Title: Homo sapiens PPP1R14A (Protein phosphatase 1 regulatory subunit 14A)

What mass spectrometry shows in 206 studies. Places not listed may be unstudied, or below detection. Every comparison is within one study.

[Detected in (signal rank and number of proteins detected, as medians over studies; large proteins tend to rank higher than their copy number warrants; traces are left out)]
• white matter | rank 380 of 3100 (4 studies, 300 to 2000)
• femoral artery | rank 470 of 3600 (1 study)
• appendix | rank 350 of 2000 (1 study)
• mature monocyte-derived dendritic cells | rank 500 of 3800 (1 study)
• medulla oblongata | rank 460 of 2900 (1 study)
• mature monocyte-derived dendritic cells (Homo sapiens with human herpesvirus 2) | rank 540 of 3800 (1 study)
• infrarenal aorta | rank 420 of 2300 (1 study)
• PANC-1 and stellate cell co-culture | rank 410 of 2200 (1 study)
• monocyte-derived mature dendritic cells (Homo sapiens with Human alphaherpesvirus 1) | rank 620 of 3900 (1 study)
• monocyte-derived mature dendritic cells | rank 630 of 3900 (1 study)
• mature monocyte-derived dendritic cells (Homo sapiens with human herpesvirus 1) | rank 650 of 3800 (1 study)
• pancreatic cancer cells | rank 860 of 6300 (1 study)
• entorhinal cortex | rank 790 of 4800 (1 study)
• Panc-1 cells | rank 900 of 5900 (7 studies, 370 to 1400)
• platelets | rank 700 of 3300 (4 studies, 450 to 1100)
• perirhinal cortex | rank 860 of 4900 (1 study)
• monocyte-derived mature dendritic cells (Homo sapiens with Human alphaherpesvirus 2) | rank 760 of 3900 (1 study)
• occipital cortex | rank 800 of 3800 (1 study)
• glioblastoma | rank 1100 of 6200 (2 studies, 270 to 1900)
• pancreatic stellate cells | rank 470 of 1000 (1 study)
• coronary artery | rank 460 of 880 (1 study)
• CA1 region of hippocampus | rank 1100 of 5300 (1 study)
• cardiac fibroblasts | rank 1000 of 3900 (1 study)
• blastocyst | rank 1200 of 5800 (1 study)
• chorionic villus | rank 470 of 680 (1 study)
• temporal lobe | rank 1100 of 3800 (1 study)
• parietal cortex | rank 1100 of 3700 (1 study)
• colon | rank 1200 of 4400 (3 studies, 170 to 3000)
• carotid artery | rank 900 of 2200 (1 study)
• urinary bladder | rank 1300 of 4600 (1 study)
• hippocampus | rank 1300 of 4100 (4 studies, 980 to 1700)
• blood platelets | rank 1000 of 2600 (4 studies, 700 to 1800)
• iPSC-derived neurons | rank 1600 of 6100 (2 studies, 1500 to 1700)
• carotid atherosclerotic plaque | rank 840 of 1600 (1 study)
• thoracic aorta | rank 1700 of 6800 (1 study)
• frontal cortex | rank 1300 of 3900 (4 studies, 910 to 2700)
• dorsolateral prefrontal cortex | rank 1200 of 2800 (1 study)
• premotor cortex | rank 1400 of 3700 (1 study)
• A549 cells (Homo sapiens with Severe acute respiratory syndrome coronavirus 2) | rank 1600 of 4500 (1 study)
• colon submucosa/wall | rank 1300 of 3000 (1 study)
• brainstem | rank 1500 of 4000 (1 study)
• adrenal gland | rank 1700 of 4900 (2 studies, 1000 to 2400)
• adrenal medulla | rank 1200 of 2400 (1 study)
• lung | rank 1800 of 5600 (4 studies, 840 to 4800)
• prostate | rank 1200 of 2500 (2 studies, 770 to 1700)
• bone marrow mesenchymal stromal cells | rank 2000 of 5800 (1 study)
• cerebellum | rank 1600 of 3800 (2 studies, 950 to 2300)
• substantia nigra | rank 1800 of 4800 (3 studies, 640 to 2900)
• ovary | rank 1600 of 3600 (2 studies, 960 to 2300)
• brain | rank 1800 of 4700 (5 studies, 950 to 2800)
• left atrium | rank 2000 of 5300 (1 study)
• endometrium | rank 1800 of 4000 (1 study)
• UT-7 cells | rank 2300 of 5900 (1 study)
• trophectoderm-like cells | rank 2800 of 8600 (1 study)
• KCNR cells | rank 2800 of 8700 (1 study)
• cerebral cortex | rank 2300 of 5600 (3 studies, 540 to 2700)
• A549-ACE2 cells | rank 2300 of 5700 (1 study)
• anus | rank 1500 of 2600 (1 study)
• A549-ACE2 cells (Homo sapiens with Severe acute respiratory syndrome-related coronavirus) | rank 2300 of 5700 (1 study)
• A549-ACE2 cells (Homo sapiens with Severe acute respiratory syndrome coronavirus 2) | rank 2300 of 5700 (1 study)
• high-grade glioma | rank 2100 of 4600 (1 study)
• H1792 cells | rank 1700 of 2900 (1 study)
• Hs 766T cells | rank 1400 of 2100 (1 study)
• aortic valve | rank 2000 of 3800 (1 study)
• placenta | rank 1600 of 2500 (1 study)
• A549 cells | rank 2700 of 7200 (17 studies, middle half 2200 to 4000)
• coronary artery smooth muscle cells | rank 2000 of 3800 (1 study)
• myocardium | rank 2500 of 6000 (1 study)
• sensorimotor cortex | rank 1900 of 3200 (1 study)
• K562 cells | rank 2800 of 6900 (14 studies, middle half 1900 to 3600)
• olfactory bulb | rank 2000 of 3300 (1 study)
• A549 cells (Homo sapiens with Human adenovirus C serotype 5) | rank 2600 of 5600 (1 study)
• prefrontal cortex | rank 2500 of 5100 (2 studies, 770 to 4200)
• aortic smooth muscle cells | rank 2700 of 5300 (1 study)
• iPSC-derived cardiomyocytes | rank 2900 of 6400 (2 studies, 2600 to 3300)
• MEG-01 cells | rank 3200 of 7300 (2 studies, 2200 to 4200)
• PSN1 cells | rank 3700 of 8900 (1 study)
• OVCAR-8 cells | rank 3200 of 6300 (2 studies, 2100 to 4200)
• exocrine pancreas | rank 3300 of 6700 (1 study)
• A549 cells (Homo sapiens with Simian adenovirus Y25 with Severe acute respiratory syndrome coronavirus 2) | rank 3300 of 6400 (1 study)
• cancer-associated fibroblasts | rank 3400 of 6700 (2 studies, 2200 to 4600)
• left ventricle | rank 3100 of 5600 (4 studies, 2900 to 3900)
• A549 cells (Homo sapiens with Influenza B virus) | rank 3200 of 5300 (1 study)
• occipital artery | rank 2800 of 4200 (1 study)
• heart | rank 2800 of 4200 (1 study)
• jejunal mucosa | rank 3500 of 6400 (1 study)
• Huh7 cells (Homo sapiens with SARS coronavirus) | rank 3600 of 6500 (1 study)
• kidney cortex | rank 3500 of 6200 (1 study)
• right atrium | rank 3300 of 5300 (1 study)
• A1847 cells | rank 3000 of 4400 (1 study)
• kidney tubulointerstitium | rank 3800 of 6800 (1 study)
• ovarian carcinoma | rank 3000 of 4400 (1 study)
• breast | rank 3500 of 5900 (1 study)
• HAP1 cells | rank 4000 of 7400 (6 studies, 1700 to 5100)
• MAST109 cells | rank 4300 of 8700 (1 study)
• testis | rank 3500 of 5700 (1 study)
• A549 cells (Homo sapiens with Influenza A virus) | rank 3500 of 5600 (1 study)
• SH-SY5Y cells | rank 4600 of 9000 (2 studies, 4400 to 4700)
• colorectal tumor | rank 4800 of 10000 (1 study)
• hepatic stellate cells | rank 3900 of 6400 (1 study)
• pancreatic tumor | rank 4500 of 8200 (2 studies, 4200 to 4800)
• induced neurons | rank 4700 of 8700 (2 studies, 2700 to 6700)
• Huh7 cells | rank 4100 of 6500 (1 study)
• pancreatic neuroendocrine neoplasm | rank 4300 of 7000 (1 study)
• choroid plexus organoids | rank 4300 of 6300 (1 study)
• IMR-90 cells | rank 4700 of 7500 (1 study)
• MIA PaCa-2 cells | rank 4500 of 7000 (1 study)
• ovarian tumor | rank 5200 of 8900 (1 study)
• HEK293T cells | rank 5000 of 8100 (5 studies, 1500 to 6900)
• HEK293 cells | rank 4700 of 7100 (1 study)
• A549-hACE2 cells | rank 4700 of 6700 (1 study)
• A2780 cells | rank 4900 of 7300 (1 study)
• LPS141 cells | rank 5200 of 8200 (1 study)
• Mast97 cells | rank 5400 of 8700 (1 study)
• cultured cancer cells | rank 5500 of 8300 (1 study)
• lentoid bodies | rank 5600 of 8700 (1 study)
• mobilized peripheral blood CD34+ cells | rank 5500 of 8300 (1 study)

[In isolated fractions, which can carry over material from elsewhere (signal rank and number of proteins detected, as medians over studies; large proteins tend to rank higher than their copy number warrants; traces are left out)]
• aorta, heparin cation exchange peak | rank 150 of 1900 (1 study)
• PANC-1 cells, culture medium | rank 430 of 2800 (1 study)
• hippocampus, lysis buffer extract | rank 580 of 4300 (1 study)
• hippocampus, RIPA buffer extract | rank 600 of 4200 (1 study)
• aorta, whole extract | rank 470 of 2000 (1 study)

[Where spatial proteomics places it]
• cytosol | NCI-H2009 cells, NCI-H727 cells, SGBS preadipocytes

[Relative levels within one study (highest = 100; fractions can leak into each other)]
• HCC1569 cells 100, BT-549 cells 35, HCC1937 cells 18, HCC1187 cells 11, down to LCC2 cells 4
• CAL-51 cells 100, MDA-MB-157 cells 64, HCC1143 cells 17, HCC38 cells 14, down to T47D cells 6
• HCC1599 cells 100, HCC2157 cells 51, HCC1937 cells 15, BT-549 cells 9, down to MDA-MB-453 cells 7
• adipocytes 100, white adipose tissue 72, stromal vascular fraction 43
• SNU-182 cells 100, PLC/PRF/5 cells 9, HuH-1 cells 5
• K562 cells 100, LPS141 cells 6
• PANC-1 cells 100, MIA PaCa-2 cells 2

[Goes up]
• human ASC/TERT1 adipose-derived mesenchymal stem cells carrying an empty vector; osteogenic induction for 14 days vs growth medium (day 0), mock control cells: quantified only in mock day 14 (n=3)
• high-abundance-protein-depleted serum from adult humans; COVID-19 patients vs healthy controls: 1.8× (n=7)
• brain microvessels isolated from post-mortem human cortex; development group (neonates and infants) vs children and adults: 4.3× (n=10)
• adipocytes differentiated in culture from stromal vascular fraction cells of human subcutaneous adipose tissue; rosiglitazone vs solvent control: 3.5× (n=7)
• human HEK293T cells; HBO1 overexpression vs empty vector: quantified only in HBO1 overexpression (n=3)
• human IMR90 lung fibroblasts; replicative senescence vs proliferative: 1.5× (n=4)
• human IMR90 lung fibroblasts; replicative senescence vs proliferative, both treated with 8 uM Bortezomib for 4 h: 1.5× (n=4)
• induced hepatocytes differentiated from human iPSCs in culture vs human induced pluripotent stem cells; induced hepatocytes vs iPSCs, both control: quantified only in iHep control (n=5)
• H9 human embryonic stem cells differentiating into induced neurons by NGN2 induction; day 1 vs day 0 of neuronal differentiation: 2.1× (n=2)
• H9 human embryonic stem cells differentiating into induced neurons by NGN2 induction; day 2 vs day 0 of neuronal differentiation: 6.7× (n=2)
• H9 human embryonic stem cells differentiating into induced neurons by NGN2 induction; day 4 vs day 0 of neuronal differentiation: 11× (n=2)
• H9 human embryonic stem cells differentiating into induced neurons by NGN2 induction; day 6 vs day 0 of neuronal differentiation: 12× (n=2); this study has 3 more such comparisons
• human iPSC-derived cells carrying doxycycline-inducible NGN2, cultured feeder-free; day 7 of neuronal induction vs undifferentiated iPSCs: 18× (n=3)
• human iPSC-derived cells carrying doxycycline-inducible NGN2, cultured feeder-free; day 14 of neuronal induction vs undifferentiated iPSCs: 5.2× (n=3)
• human iPSC-derived cardiomyocytes; day 60 vs day 5 of maturation, wild type: 4× (n=3)
• human iPSC-derived cardiomyocytes; day 60 vs day 5 of maturation, cTnC D65A mutant: 12× (n=3)
• human induced pluripotent stem cells differentiated into keratinocytes in culture; passage 0 vs day 17 of differentiation: 2.4× (n=5)
• human KOLF2.1J iPSCs differentiated into neurons in culture; day 3 of neuronal differentiation vs undifferentiated iPSCs: 18× (n=5)
• human KOLF2.1J iPSCs differentiated into neurons in culture; day 7 of neuronal differentiation vs undifferentiated iPSCs: 14× (n=5)
• human KOLF2.1J iPSCs differentiated into neurons in culture; day 10 of neuronal differentiation vs undifferentiated iPSCs: 9.2× (n=5)
• human KOLF2.1J iPSCs differentiated into neurons in culture; day 14 of neuronal differentiation vs undifferentiated iPSCs: 5.6× (n=5)
• human KOLF2.1J iPSCs differentiated into neurons in culture; day 21 of neuronal differentiation vs undifferentiated iPSCs: 2.4× (n=5)
• human NGN3-inducible iPSC-derived neurons (NGN3m line) differentiated in culture; day 3 vs day 0 of doxycycline-induced NGN3 differentiation: quantified only in Day 3 (n=3)
• human NGN3-inducible iPSC-derived neurons (NGN3m line) differentiated in culture; day 5 vs day 0 of doxycycline-induced NGN3 differentiation: quantified only in Day 5 (n=3)
• human Ff-I01 iPSCs differentiated into hepatocyte-like cells in 2D culture; day 4 of differentiation vs day 0 iPSCs: 9.2× (n=2)
• human Ff-I01 iPSCs differentiated into hepatocyte-like cells in 2D culture; day 7 of differentiation vs day 0 iPSCs: 2.6× (n=3)
• human Ff-I01 iPSCs differentiated into hepatocyte-like cells in 2D culture; day 9 of differentiation vs day 0 iPSCs: 1.5× (n=3)
• human Ff-I01 iPSCs differentiated into hepatocyte-like cells in 2D culture; day 11 of differentiation vs day 0 iPSCs: 1.9× (n=3); this study has 2 more such comparisons
• NP-40-soluble proteins of human K562 cells; heat shock (1 h recovery) vs mock shock: 1.3× (n=3)
• formalin-fixed paraffin-embedded soft tissue sarcoma tumours from patients; leiomyosarcoma vs undifferentiated pleomorphic sarcoma: 3.1× (n=10)

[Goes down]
• human A1847 ovarian cancer cells; thalidomide-degrader-resistant vs parental: 2.8× (n=4)
• human A549 cells; NS1 G184R vs NS1 G184 virus (dsRNA-binding mutant, F103/M106 background): 1.9× (n=6)
• human A549 lung carcinoma cells; PRDX6 knockdown vs control siRNA, both with 4 Gy ionizing radiation: 1.6× (n=3)
• adrenal gland tissue from children; adrenocortical tumour vs normal adrenal tissue: 1.7× (n=32)
• primary B cells isolated from human peripheral blood and cultured; EBV infection (2 days) vs uninfected: 2.9× (n=3)
• primary B cells isolated from human peripheral blood and cultured; EBV infection (4 days) vs uninfected: 13× (n=3)
• primary B cells isolated from human peripheral blood and cultured; EBV infection (7 days) vs uninfected: 19× (n=3)
• primary B cells isolated from human peripheral blood and cultured; EBV infection (14 days) vs uninfected: 32× (n=3)
• primary B cells isolated from human peripheral blood and cultured; EBV infection (28 days) vs uninfected: 41× (n=3)
• surgically resected breast tissue from patients with triple-negative breast cancer; triple-negative breast tumor vs matched adjacent non-tumor tissue: 2.7× (n=9)
• colon tissue from colorectal cancer patients; colorectal cancer tumor vs adjacent normal tissue: 2.3× (n=45)
• colorectal adenocarcinoma tissue of colorectal cancer patients vs colonic mucosa of colorectal cancer patients; colorectal adenocarcinoma vs matched benign colonic mucosa: 5.1× (n=15)
• human HEK293T cells; MG132 vs DMSO in complete medium: 1.9× (n=4)
• human HEK293T cells; MLN4924 vs DMSO in complete medium: 1.6× (n=4)
• human HEK293T cells; MG132 vs DMSO in cysteine-free medium: 2.2× (n=4)
• immature hepatocytes (day 16 of differentiation) derived from human embryonic stem cells; HNF4A DNA-binding domain deletion vs wild type, at day 16: 2.9× (n=4)
• day-12 induced neurons derived from human H9 embryonic stem cells; ATG12 knockout vs wild type: 1.6× (n=3)
• infrarenal abdominal aorta tissue from human adults; aneurysm tissue without thrombus vs control aorta: 28× (n=5)
• human NGN3-inducible iPSC-derived neurons (NGN3m line) differentiated in culture; day 5 vs day 3 of doxycycline-induced NGN3 differentiation: 2.8× (n=3)
• human iPSC-derived (KOLF2.1J) neurons differentiated for 21 days; HSV-1 (MOI 1, 5 days) vs mock infection: 1.6× (n=3)
• early-stage non-small cell lung cancer tumours; squamous cell carcinoma vs adenocarcinoma: 1.5× (n=32)
• early-stage non-small cell lung cancer tumours; large cell carcinoma vs adenocarcinoma: 1.4× (n=22)
• in vitro polarized macrophages derived from blood monocytes of healthy donors; M1 polarization (LPS + IFN-gamma) vs M2 polarization (IL-4 + IL-13): quantified only in M2 macrophages (n=3)
• human pancreatic ductal adenocarcinoma cells; sotorasib (5 days) vs DMSO: 1.6× (n=3)
• in vitro differentiated human SGBS adipocytes; 10 µM TBBPA vs DMSO (8 days): 1.8× (n=4)
• in vitro differentiated human SGBS adipocytes; 10 µM TBBPS vs DMSO (8 days): 1.6× (n=4)
• in vitro differentiated human SGBS adipocytes; 10 µM TCBPA vs DMSO (8 days): 2.3× (n=4)
• full-thickness skin biopsies from leg wounds of healthy older adults; 7 days after wounding vs 1 day after wounding: 1.7× (n=14)
• human naive pluripotent stem cells differentiated in 2D culture toward trophectoderm; 2% DMSO vs N2B27 medium without DMSO: 4.7×
• human WERI-RB1 retinoblastoma cells; etoposide-resistant WERI-ETOR vs parental WERI-RB1: 2.2× (n=5)

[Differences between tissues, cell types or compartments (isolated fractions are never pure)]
• Homo sapiens; primary adipocytes vs stromal vascular fraction: 2.3× higher (n=7)
• guanidine-HCl extracts of thoracic aortic aneurysm tissue from patients; anion exchange late peak vs protein extract: 9.9× lower (n=3)
• guanidine-HCl extracts of thoracic aortic aneurysm tissue from patients; anion exchange early peak vs protein extract: 10× lower (n=3)
• guanidine-HCl extracts of thoracic aortic aneurysm tissue from patients; heparin cation exchange peak vs protein extract: 6.6× higher (n=4)
• extracellular vesicles isolated by density gradient from postmortem brain tissue of individuals with Alzheimer's disease; density fraction 4 (endo-lysosomal-enriched EVs) vs fraction 1 (plasma membrane-enriched EVs): 3.6× lower (n=8)
• Homo sapiens; islets vs exocrine tissue, non-pregnant: 2.2× lower (n=6)
• Homo sapiens; fibroblast-like synoviocytes vs mesenchymal stromal cells: 30× lower (n=5)
• Homo sapiens; whole adipose tissue vs stromal vascular fraction: 1.7× higher (n=7)
• laser-microdissected formalin-fixed post-mortem human brain tissue; white matter vs cortex in control brain: 10× higher (n=3)

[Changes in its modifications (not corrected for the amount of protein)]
• K98 acetylation (Q96A00): human HAP1 cells; HDAC3 knockout with catalytically inactive HDAC3 vs wild type: 1.8× lower (n=3)
• S128 phosphorylation (Q96A00): human 59M ovarian cancer cells; CT45 siRNA vs control siRNA, untreated: 2.5× lower (n=4)
• S128 phosphorylation (Q96A00): human cardiac myocytes (HCM) in culture; 10% serum (10 min) vs untreated: 1.6× higher (n=4)
• S128 phosphorylation (Q96A00): human NCI-H358 lung cancer cells; MRTX1257 (72 h) vs DMSO: 1.5× lower (n=4)
• S128 phosphorylation (Q96A00): differentiated human SGBS adipocytes at day 12; 2 µM rosiglitazone vs solvent control: 5.1× lower (n=4)
• S128 phosphorylation (Q96A00): differentiated human SGBS adipocytes at day 12 vs human SGBS preadipocytes; differentiated adipocytes (solvent) vs preadipocytes: 2.4× higher (n=4)
• S130 phosphorylation (Q96A00): differentiated human SGBS adipocytes at day 12; 2 µM rosiglitazone vs solvent control: quantified only in solvent (n=4)
• S134 phosphorylation (Q96A00): human 59M ovarian cancer cells; CT45 siRNA vs control siRNA, untreated: 1.5× lower (n=4)
• S134 phosphorylation (Q96A00): differentiated human SGBS adipocytes at day 12; 2 µM rosiglitazone vs solvent control: 2.9× lower (n=4)
• S134 phosphorylation (Q96A00): differentiated human SGBS adipocytes at day 12 vs human SGBS preadipocytes; differentiated adipocytes (solvent) vs preadipocytes: 7.6× higher (n=4)
• S136 phosphorylation (Q96A00): human 59M ovarian cancer cells; CT45 siRNA vs control siRNA, untreated: 2.1× lower (n=4)
• S136 phosphorylation (Q96A00): differentiated human SGBS adipocytes at day 12; 2 µM rosiglitazone vs solvent control: 3.6× lower (n=4)
• S136 phosphorylation (Q96A00): differentiated human SGBS adipocytes at day 12 vs human SGBS preadipocytes; differentiated adipocytes (solvent) vs preadipocytes: 7.4× higher (n=4)
• S26 phosphorylation (Q96A00): human 59M ovarian cancer cells; CT45 siRNA vs control siRNA, untreated: 2.5× lower (n=4)
• S26 phosphorylation (Q96A00): human 59M ovarian cancer cells; CT45 siRNA vs control siRNA, carboplatin: 3.6× lower (n=4)
• S26 phosphorylation (Q96A00): human A549-ACE2 cells; SARS-CoV-2 infection (24 h) vs mock: 1.7× lower (n=3)
• S26 phosphorylation (Q96A00): washed blood platelets from healthy adult volunteers; CRP-XL (10 µg/ml, 5 min) vs resting: 3.8× lower (n=5)
• S26 phosphorylation (Q96A00): human cardiac myocytes (HCM) in culture; 10% serum (10 min) vs untreated: 3.1× lower (n=4)
• S26 phosphorylation (Q96A00): human coronary artery endothelial cells in culture; VEGFA (15 min) vs untreated: 2.1× lower (n=4)
• S26 phosphorylation (Q96A00): human NCI-H358 lung cancer cells; MRTX1257 (72 h) vs DMSO: 1.4× lower (n=4)
• S26 phosphorylation (Q96A00): human MIA PaCa-2 cells; 10% serum (10 min) vs untreated: 1.5× lower (n=4)
• S26 phosphorylation (Q96A00): human ML-1 cells; 10% serum (10 min) vs untreated: 1.8× lower (n=4)
• S26 phosphorylation (Q96A00): human PANC-1 pancreatic carcinoma cells; vvDD-IL2 vaccinia virus infection vs mock: 1.7× lower (n=4)
• S26 phosphorylation (Q96A00): human pluripotent stem cells differentiating into cerebral organoids; 4 days vs 0 min of differentiation: 2.3× lower (n=4)